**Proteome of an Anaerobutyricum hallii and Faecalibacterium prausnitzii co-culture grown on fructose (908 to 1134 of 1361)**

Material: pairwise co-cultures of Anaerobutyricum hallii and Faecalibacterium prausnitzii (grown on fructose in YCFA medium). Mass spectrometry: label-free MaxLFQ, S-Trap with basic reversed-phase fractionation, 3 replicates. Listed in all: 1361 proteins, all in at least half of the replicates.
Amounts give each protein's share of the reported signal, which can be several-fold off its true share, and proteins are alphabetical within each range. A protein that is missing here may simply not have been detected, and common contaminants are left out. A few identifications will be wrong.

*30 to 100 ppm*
WP_005920841.1 (DUF4869 domain-containing protein) from Faecalibacterium prausnitzii; WP_005922666.1 (ThiF family adenylyltransferase) from Faecalibacterium prausnitzii; WP_005922680.1 (hypothetical protein) from Faecalibacterium prausnitzii; WP_005928426.1 (3-phosphoshikimate 1-carboxyvinyltransferase) from Faecalibacterium prausnitzii; WP_005928434.1 (shikimate kinase) from Faecalibacterium prausnitzii; WP_005928458.1 (hypothetical protein) from Faecalibacterium prausnitzii; WP_005928691.1 (GNAT family N-acetyltransferase) from Faecalibacterium prausnitzii; WP_005928711.1 (phosphoenolpyruvate--protein phosphotransferase) from Faecalibacterium prausnitzii; WP_005928732.1 (cadmium-translocating P-type ATPase) from Faecalibacterium prausnitzii; WP_005928782.1 (alpha/beta hydrolase) from Faecalibacterium prausnitzii; WP_005928914.1 (branched-chain amino acid aminotransferase) from Faecalibacterium prausnitzii; WP_005928941.1 (toll/interleukin-1 receptor domain-containing protein) from Faecalibacterium prausnitzii; WP_005928946.1 (DEAD/DEAH box helicase family protein) from Faecalibacterium prausnitzii; WP_005929166.1 (tRNA uridine-5-carboxymethylaminomethyl(34) synthesis enzyme MnmG) from Faecalibacterium prausnitzii.
WP_005929216.1 (hypothetical protein) from Faecalibacterium prausnitzii; WP_005929247.1 (type III pantothenate kinase) from Faecalibacterium prausnitzii; WP_005929282.1 (serine O-acetyltransferase) from Faecalibacterium prausnitzii; WP_005929310.1 (NAD(P)/FAD-dependent oxidoreductase) from Faecalibacterium prausnitzii; WP_005929319.1 (ABC transporter ATP-binding protein) from Faecalibacterium prausnitzii; WP_005929344.1 (DUF4349 domain-containing protein) from Faecalibacterium prausnitzii; WP_005929370.1 (type II toxin-antitoxin system RelE/ParE family toxin) from Faecalibacterium prausnitzii; WP_005929481.1 (glycerophosphodiester phosphodiesterase) from Faecalibacterium prausnitzii; WP_005929771.1 (hypothetical protein) from Faecalibacterium prausnitzii; WP_005929841.1 (BREX-1 system phosphatase PglZ type A) from Faecalibacterium prausnitzii; WP_005929984.1 (hypothetical protein) from Faecalibacterium prausnitzii; WP_005930001.1 (hypothetical protein) from Faecalibacterium prausnitzii; WP_005930064.1 (PASTA domain-containing protein) from Faecalibacterium prausnitzii; WP_005930169.1 (transcription-repair coupling factor) from Faecalibacterium prausnitzii.
WP_005930182.1 (NADP-dependent isocitrate dehydrogenase) from Faecalibacterium prausnitzii; WP_005930185.1 (pyridoxal phosphate-dependent aminotransferase) from Faecalibacterium prausnitzii; WP_005930230.1 (serine hydrolase) from Faecalibacterium prausnitzii; WP_005930473.1 (response regulator) from Faecalibacterium prausnitzii; WP_005930583.1 (DUF4300 family protein) from Faecalibacterium prausnitzii; WP_005930949.1 (PAS domain-containing protein) from Faecalibacterium prausnitzii; WP_005931087.1 (NAD-dependent epimerase/dehydratase family protein) from Faecalibacterium prausnitzii; WP_005931105.1 (glycosyl transferase) from Faecalibacterium prausnitzii; WP_005931111.1 (glycosyltransferase family 2 protein) from Faecalibacterium prausnitzii; WP_005931155.1 (hypothetical protein) from Faecalibacterium prausnitzii; WP_005931157.1 (ArsC family transcriptional regulator) from Faecalibacterium prausnitzii; WP_005931199.1 (glutamate racemase) from Faecalibacterium prausnitzii; WP_005931596.1 (recombination protein RecR) from Faecalibacterium prausnitzii; WP_005931740.1 (Fic family protein) from Faecalibacterium prausnitzii.
WP_005931769.1 (ABC transporter permease) from Faecalibacterium prausnitzii; WP_005931800.1 (tRNA (guanosine(37)-N1)-methyltransferase TrmD) from Faecalibacterium prausnitzii; WP_005931898.1 (GTP 3',8-cyclase MoaA) from Faecalibacterium prausnitzii; WP_005932167.1 (SPFH domain-containing protein) from Faecalibacterium prausnitzii; WP_005932182.1 (Cys-tRNA(Pro) deacylase) from Faecalibacterium prausnitzii; WP_005932223.1 (ABC transporter permease) from Faecalibacterium prausnitzii; WP_005932271.1 (D-2-hydroxyacid dehydrogenase) from Faecalibacterium prausnitzii; WP_005932296.1 (acyl carrier protein) from Faecalibacterium prausnitzii; WP_005932373.1 (DUF975 family protein) from Faecalibacterium prausnitzii; WP_005932585.1 (AAA family ATPase) from Faecalibacterium prausnitzii; WP_005932640.1 (sugar phosphate isomerase/epimerase) from Faecalibacterium prausnitzii; WP_005932698.1 (16S rRNA (cytosine(967)-C(5))-methyltransferase RsmB) from Faecalibacterium prausnitzii; WP_005932725.1 (glutamate-5-semialdehyde dehydrogenase) from Faecalibacterium prausnitzii; WP_005932727.1 (glutamate 5-kinase) from Faecalibacterium prausnitzii.
WP_005932776.1 (EF2563 family selenium-dependent molybdenum hydroxylase system protein) from Faecalibacterium prausnitzii; WP_005932777.1 (DUF4364 family protein) from Faecalibacterium prausnitzii; WP_005932843.1 (HAD family phosphatase) from Faecalibacterium prausnitzii; WP_005932868.1 (ABC-F family ATP-binding cassette domain-containing protein) from Faecalibacterium prausnitzii; WP_005932871.1 (endopeptidase La) from Faecalibacterium prausnitzii; WP_005932914.1 (competence/damage-inducible protein A) from Faecalibacterium prausnitzii; WP_005932967.1 (carboxynorspermidine decarboxylase) from Faecalibacterium prausnitzii; WP_005932972.1 (aminotransferase class I/II-fold pyridoxal phosphate-dependent enzyme) from Faecalibacterium prausnitzii; WP_005933011.1 (Rpn family recombination-promoting nuclease/putative transposase) from Faecalibacterium prausnitzii; WP_005933082.1 (ATP synthase F1 subunit gamma) from Faecalibacterium prausnitzii; WP_005933102.1 (1,4-alpha-glucan branching protein GlgB) from Faecalibacterium prausnitzii; WP_005933111.1 (DNA topoisomerase) from Faecalibacterium prausnitzii; WP_005933132.1 (bifunctional oligoribonuclease/PAP phosphatase NrnA) from Faecalibacterium prausnitzii; WP_005933136.1 (riboflavin biosynthesis protein RibF) from Faecalibacterium prausnitzii.
WP_005933144.1 (ABC transporter ATP-binding protein) from Faecalibacterium prausnitzii; WP_005933373.1 (RluA family pseudouridine synthase) from Faecalibacterium prausnitzii; WP_005933392.1 (carbohydrate kinase family protein) from Faecalibacterium prausnitzii; WP_005933418.1 (TIGR00159 family protein) from Faecalibacterium prausnitzii; WP_005933432.1 (bifunctional (p)ppGpp synthetase/guanosine-3',5'-bis(diphosphate) 3'-pyrophosphohydrolase) from Faecalibacterium prausnitzii; WP_005933436.1 (D-tyrosyl-tRNA(Tyr) deacylase) from Faecalibacterium prausnitzii; WP_005933443.1 (coproporphyrinogen dehydrogenase HemZ) from Faecalibacterium prausnitzii; WP_005933519.1 (LacI family transcriptional regulator) from Faecalibacterium prausnitzii; WP_005933837.1 (homoserine kinase) from Faecalibacterium prausnitzii; WP_005934245.1 (Gfo/Idh/MocA family oxidoreductase) from Faecalibacterium prausnitzii; WP_005934311.1 (DNA polymerase III subunit alpha) from Faecalibacterium prausnitzii; WP_005934334.1 (transcriptional repressor NrdR) from Faecalibacterium prausnitzii; WP_005934336.1 (protein translocase subunit SecF) from Faecalibacterium prausnitzii; WP_005934351.1 (ribonuclease HII) from Faecalibacterium prausnitzii.
WP_005934383.1 (DNA mismatch repair endonuclease MutL) from Faecalibacterium prausnitzii; WP_005934386.1 (tRNA (N6-isopentenyl adenosine(37)-C2)-methylthiotransferase MiaB) from Faecalibacterium prausnitzii; WP_005934415.1 (hypothetical protein) from Faecalibacterium prausnitzii; WP_005934478.1 (RNA methyltransferase) from Faecalibacterium prausnitzii; WP_005934508.1 (NAD(P)-dependent oxidoreductase) from Faecalibacterium prausnitzii; WP_005934582.1 (alpha/beta fold hydrolase) from Faecalibacterium prausnitzii; WP_005934595.1 (restriction endonuclease EcoRI) from Faecalibacterium prausnitzii; WP_005934643.1 (twin-arginine translocase TatA/TatE family subunit) from Faecalibacterium prausnitzii; WP_005934652.1 (GNAT family N-acetyltransferase) from Faecalibacterium prausnitzii; WP_005934680.1 (hypothetical protein) from Faecalibacterium prausnitzii; WP_005934683.1 (helix-turn-helix domain-containing protein) from Faecalibacterium prausnitzii; WP_005934713.1 (putative ABC transporter permease) from Faecalibacterium prausnitzii; WP_005934771.1 (type I restriction endonuclease subunit R) from Faecalibacterium prausnitzii; WP_005934824.1 (asparaginase) from Faecalibacterium prausnitzii.
WP_005934862.1 (energy-coupling factor transporter transmembrane protein EcfT) from Faecalibacterium prausnitzii; WP_005934866.1 (Holliday junction branch migration DNA helicase RuvB) from Faecalibacterium prausnitzii; WP_005934872.1 (VOC family protein) from Faecalibacterium prausnitzii; WP_005934887.1 (DUF1385 domain-containing protein) from Faecalibacterium prausnitzii; WP_005934889.1 (response regulator transcription factor) from Faecalibacterium prausnitzii; WP_005934926.1 (Nif3-like dinuclear metal center hexameric protein) from Faecalibacterium prausnitzii; WP_005934938.1 (thymidine kinase) from Faecalibacterium prausnitzii; WP_005934943.1 (sugar ABC transporter permease) from Faecalibacterium prausnitzii; WP_005934956.1 (acyl--CoA ligase) from Faecalibacterium prausnitzii; WP_005935026.1 (FtsX-like permease family protein) from Faecalibacterium prausnitzii; WP_005935040.1 (carboxypeptidase M32) from Faecalibacterium prausnitzii; WP_005935129.1 (D-alanyl-D-alanine carboxypeptidase) from Faecalibacterium prausnitzii; WP_005935135.1 (ABC transporter ATP-binding protein) from Faecalibacterium prausnitzii; WP_005935137.1 (glycosyltransferase) from Faecalibacterium prausnitzii.
WP_005935238.1 (ATP-binding cassette domain-containing protein) from Faecalibacterium prausnitzii; WP_005935290.1 (large conductance mechanosensitive channel protein MscL) from Faecalibacterium prausnitzii; WP_005935340.1 (amino acid ABC transporter permease) from Faecalibacterium prausnitzii; WP_005935348.1 (LacI family transcriptional regulator) from Faecalibacterium prausnitzii; WP_005935549.1 (RNA methyltransferase) from Faecalibacterium prausnitzii; WP_005935569.1 (Holliday junction resolvase RuvX) from Faecalibacterium prausnitzii; WP_005935632.1 (hypothetical protein) from Faecalibacterium prausnitzii; WP_005935684.1 (hypothetical protein) from Faecalibacterium prausnitzii; WP_005935712.1 (response regulator transcription factor) from Faecalibacterium prausnitzii; WP_005936003.1 (ABC transporter ATP-binding protein) from Faecalibacterium prausnitzii; WP_005936303.1 (hypothetical protein) from Faecalibacterium prausnitzii; WP_005936402.1 (ABC transporter substrate-binding protein) from Faecalibacterium prausnitzii; WP_005936477.1 (HlyC/CorC family transporter) from Faecalibacterium prausnitzii; WP_005936481.1 (sporulation protein SpoIID) from Faecalibacterium prausnitzii.
WP_005936512.1 (CPBP family intramembrane metalloprotease) from Faecalibacterium prausnitzii; WP_005936540.1 (bifunctional homocysteine S-methyltransferase/methylenetetrahydrofolate reductase) from Faecalibacterium prausnitzii; WP_005936598.1 (AAA family ATPase) from Faecalibacterium prausnitzii; WP_021906139.1 (arginine--tRNA ligase) from Anaerobutyricum hallii; WP_021906775.1 (citrate/2-methylcitrate synthase) from Anaerobutyricum hallii; WP_021906997.1 (tyrosine--tRNA ligase) from Anaerobutyricum hallii; WP_021907393.1 (UDP-N-acetylglucosamine 1-carboxyvinyltransferase) from Anaerobutyricum hallii; WP_021907531.1 (S-ribosylhomocysteine lyase) from Anaerobutyricum hallii; WP_021908347.1 (riboflavin synthase) from Anaerobutyricum hallii; WP_035393210.1 (acetylglutamate kinase) from Faecalibacterium prausnitzii; WP_035393230.1 (hypothetical protein) from Faecalibacterium prausnitzii; WP_035393308.1 (tRNA threonylcarbamoyladenosine dehydratase) from Faecalibacterium prausnitzii; WP_035393349.1 (M15 family metallopeptidase) from Faecalibacterium prausnitzii; WP_035393427.1 (acetyltransferase) from Faecalibacterium prausnitzii.
WP_035393431.1 (glycosyltransferase) from Faecalibacterium prausnitzii; WP_035393471.1 (histidine phosphatase family protein) from Faecalibacterium prausnitzii; WP_035393594.1 (transcriptional regulator) from Faecalibacterium prausnitzii; WP_035393658.1 (RluA family pseudouridine synthase) from Faecalibacterium prausnitzii; WP_035393729.1 (ROK family protein) from Faecalibacterium prausnitzii; WP_035393761.1 (ribonuclease HI) from Faecalibacterium prausnitzii; WP_035393775.1 (histidine phosphatase family protein) from Faecalibacterium prausnitzii; WP_035393988.1 (3-deoxy-7-phosphoheptulonate synthase) from Faecalibacterium prausnitzii; WP_035393996.1 (16S rRNA (adenine(1518)-N(6)/adenine(1519)-N(6))-dimethyltransferase RsmA) from Faecalibacterium prausnitzii; WP_035394038.1 (Stp1/IreP family PP2C-type Ser/Thr phosphatase) from Faecalibacterium prausnitzii; WP_035394059.1 (selenide, water dikinase SelD) from Faecalibacterium prausnitzii; WP_035394076.1 (acyl-ACP thioesterase) from Faecalibacterium prausnitzii; WP_035394116.1 (tRNA (cytidine(34)-2'-O)-methyltransferase) from Faecalibacterium prausnitzii; WP_035394248.1 (LCP family protein) from Faecalibacterium prausnitzii.
WP_035394251.1 (cysteine desulfurase, partial) from Faecalibacterium prausnitzii; WP_035394341.1 (AraC family transcriptional regulator) from Faecalibacterium prausnitzii; WP_035394404.1 (PASTA domain-containing protein) from Faecalibacterium prausnitzii; WP_035394420.1 (DUF2961 domain-containing protein) from Faecalibacterium prausnitzii; WP_035394624.1 (heat-inducible transcription repressor HrcA) from Faecalibacterium prausnitzii; WP_035394800.1 (BMP family ABC transporter substrate-binding protein) from Faecalibacterium prausnitzii; WP_035394859.1 (carbohydrate ABC transporter substrate-binding protein) from Faecalibacterium prausnitzii; WP_035395016.1 (fructose-bisphosphatase class III) from Faecalibacterium prausnitzii; WP_055299508.1 (CdaR family transcriptional regulator) from Anaerobutyricum hallii; WP_096238841.1 (DNA polymerase III subunit beta) from Anaerobutyricum hallii; WP_096238844.1 (DNA gyrase subunit A) from Anaerobutyricum hallii; WP_096238873.1 (methionine--tRNA ligase) from Anaerobutyricum hallii; WP_096238936.1 (adenylyl-sulfate kinase) from Anaerobutyricum hallii; WP_096239006.1 (Asp-tRNA(Asn)/Glu-tRNA(Gln) amidotransferase subunit GatB) from Anaerobutyricum hallii.
WP_096239069.1 (1-phosphofructokinase) from Anaerobutyricum hallii; WP_096239072.1 (HIT family protein) from Anaerobutyricum hallii; WP_096239187.1 (cobalamin biosynthesis protein CobW) from Anaerobutyricum hallii; WP_096239215.1 (type I 3-dehydroquinate dehydratase) from Anaerobutyricum hallii; WP_096239237.1 (ATP-binding cassette domain-containing protein) from Anaerobutyricum hallii; WP_096239349.1 (L,D-transpeptidase family protein) from Anaerobutyricum hallii; WP_096239364.1 (ATP-dependent Clp protease ATP-binding subunit ClpX) from Anaerobutyricum hallii; WP_096239448.1 (acetyl-CoA carboxylase biotin carboxyl carrier protein) from Anaerobutyricum hallii; WP_096239485.1 (BMP family ABC transporter substrate-binding protein) from Anaerobutyricum hallii; WP_096239503.1 (molybdopterin-dependent oxidoreductase) from Anaerobutyricum hallii; WP_096239576.1 (indolepyruvate ferredoxin oxidoreductase subunit alpha) from Anaerobutyricum hallii; WP_096239577.1 (indolepyruvate oxidoreductase subunit beta) from Anaerobutyricum hallii; WP_096239614.1 (translation initiation factor IF-2) from Anaerobutyricum hallii; WP_096239679.1 (amino acid ABC transporter ATP-binding protein) from Anaerobutyricum hallii.
WP_096239683.1 (glutamate-5-semialdehyde dehydrogenase) from Anaerobutyricum hallii; WP_096239729.1 (2-hydroxyacyl-CoA dehydratase) from Anaerobutyricum hallii; WP_096239737.1 (DAK2 domain-containing protein) from Anaerobutyricum hallii; WP_096240406.1 (molecular chaperone DnaJ) from Anaerobutyricum hallii; WP_096240445.1 (amino acid ABC transporter ATP-binding protein) from Anaerobutyricum hallii; WP_096240489.1 (glutamine--tRNA ligase/YqeY domain fusion protein) from Anaerobutyricum hallii; WP_096240525.1 (cysteine--tRNA ligase) from Anaerobutyricum hallii; WP_096240733.1 (phosphoribosylamine--glycine ligase) from Anaerobutyricum hallii; WP_096240931.1 (GatB/YqeY domain-containing protein) from Anaerobutyricum hallii; WP_096240949.1 (hypothetical protein) from Anaerobutyricum hallii; WP_096240951.1 (valine--tRNA ligase) from Anaerobutyricum hallii; WP_096241263.1 (Lrp/AsnC family transcriptional regulator) from Anaerobutyricum hallii; WP_096241308.1 (isoleucine--tRNA ligase) from Anaerobutyricum hallii; WP_096241310.1 (nicotinate phosphoribosyltransferase) from Anaerobutyricum hallii.
WP_096241315.1 (hypoxanthine phosphoribosyltransferase) from Anaerobutyricum hallii; WP_096241342.1 (hypothetical protein) from Anaerobutyricum hallii; WP_096241365.1 (leucyl aminopeptidase) from Anaerobutyricum hallii; WP_096241507.1 (YidC/Oxa1 family membrane protein insertase) from Anaerobutyricum hallii; WP_096241521.1 (HPr(Ser) kinase/phosphatase) from Anaerobutyricum hallii; WP_096241555.1 (recombinase RecA) from Anaerobutyricum hallii; WP_096241569.1 (threonine ammonia-lyase) from Anaerobutyricum hallii; WP_096241635.1 (dihydroorotate dehydrogenase electron transfer subunit) from Anaerobutyricum hallii; WP_097771956.1 (NAD-dependent DNA ligase LigA) from Faecalibacterium prausnitzii; WP_097773098.1 (ParB/RepB/Spo0J family partition protein) from Faecalibacterium prausnitzii; WP_099357202.1 (hydratase) from Faecalibacterium prausnitzii; WP_099357204.1 (RIP metalloprotease RseP) from Faecalibacterium prausnitzii; WP_099357214.1 (glycoside hydrolase family 13 protein) from Faecalibacterium prausnitzii; WP_099357218.1 (M23 family metallopeptidase) from Faecalibacterium prausnitzii.
WP_099357219.1 (FAD:protein FMN transferase) from Faecalibacterium prausnitzii; WP_099357220.1 (S1 RNA-binding domain-containing protein) from Faecalibacterium prausnitzii; WP_099357222.1 (MazG family protein) from Faecalibacterium prausnitzii; WP_099357247.1 (histidinol dehydrogenase) from Faecalibacterium prausnitzii; WP_099357252.1 (exonuclease domain-containing protein) from Faecalibacterium prausnitzii; WP_099357271.1 (restriction endonuclease subunit S) from Faecalibacterium prausnitzii; WP_099357272.1 (HAMP domain-containing histidine kinase) from Faecalibacterium prausnitzii; WP_099357276.1 (gluconolactonase) from Faecalibacterium prausnitzii; WP_099357296.1 (FtsX-like permease family protein) from Faecalibacterium prausnitzii; WP_099357309.1 (ABC transporter ATP-binding protein) from Faecalibacterium prausnitzii; WP_099357315.1 (signaling protein consisting of a modified GGDEF domain and a DHH domain protein) from Faecalibacterium prausnitzii; WP_099357326.1 (UvrD-helicase domain-containing protein) from Faecalibacterium prausnitzii; WP_099357327.1 (endolytic transglycosylase MltG) from Faecalibacterium prausnitzii; WP_099357336.1 (insulinase family protein) from Faecalibacterium prausnitzii.
WP_099357344.1 (hypothetical protein) from Faecalibacterium prausnitzii; WP_099357354.1 (DNA-binding protein) from Faecalibacterium prausnitzii; WP_117533782.1 (ECF transporter S component) from Faecalibacterium prausnitzii.